**Caenorhabditis elegans C04C11.2, Arrestin_C domain-containing protein**

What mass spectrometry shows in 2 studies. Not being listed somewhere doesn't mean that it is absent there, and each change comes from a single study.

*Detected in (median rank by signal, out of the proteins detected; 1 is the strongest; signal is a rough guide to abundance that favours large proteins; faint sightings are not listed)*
* L4 larva	no. 1200 of 6000 (1 study)
* whole body	no. 2200 of 5800 (2 studies, 1400 to 3000)

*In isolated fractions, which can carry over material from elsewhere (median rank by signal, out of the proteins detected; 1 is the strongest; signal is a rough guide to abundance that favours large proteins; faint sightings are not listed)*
* L4 larva, mitochondria	no. 1000 of 5900 (1 study)